Sus scrofa beta-2-glycoprotein 1 isoform X1 (XP_003131314.1)

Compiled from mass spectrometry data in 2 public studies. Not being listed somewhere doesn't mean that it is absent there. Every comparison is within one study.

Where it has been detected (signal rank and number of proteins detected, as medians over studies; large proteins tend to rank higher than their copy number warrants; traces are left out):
* skeletal muscle: #470 of 1800 (2 studies, 340 to 590)
* skeletal muscle (thigh): #570 of 1700 (1 study)
* skeletal muscle (upper arm): #560 of 1600 (1 study)
* heart: #540 of 1300 (2 studies, 520 to 570)
* triceps brachii muscle: #510 of 950 (1 study)
* biceps femoris muscle: #550 of 910 (1 study)